Title: Plasmodium berghei PBANKA_0807000, DNA-directed RNA polymerase II subunit RPB1, putative

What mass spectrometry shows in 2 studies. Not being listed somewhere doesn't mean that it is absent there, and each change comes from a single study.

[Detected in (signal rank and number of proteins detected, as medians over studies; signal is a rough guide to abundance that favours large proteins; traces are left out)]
- zygotes | no. 540 of 1200 (1 study)

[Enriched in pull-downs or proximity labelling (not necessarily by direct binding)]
- anti-RFP pull-downs from Plasmodium berghei ANKA gametocytes | mCherry-PP1c pull-down vs wild-type control pull-down | 26x (n=5)
- anti-RFP pull-downs from Plasmodium berghei ANKA schizonts | mCherry-PP1c pull-down vs wild-type control pull-down | 20x (n=5)